## Arabidopsis thaliana RUS2, Protein root UVB sensitive 2, chloroplastic [Q9SJX7]

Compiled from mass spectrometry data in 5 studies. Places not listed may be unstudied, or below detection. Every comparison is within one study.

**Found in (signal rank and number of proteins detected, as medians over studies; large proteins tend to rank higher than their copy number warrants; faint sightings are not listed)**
shoot  rank 3000 of 6100 (2 studies, 2900 to 3100)
seedling  rank 3600 of 5800 (1 study)
seed  rank 4900 of 7800 (1 study)
root  rank 4900 of 7600 (3 studies, 3400 to 5500)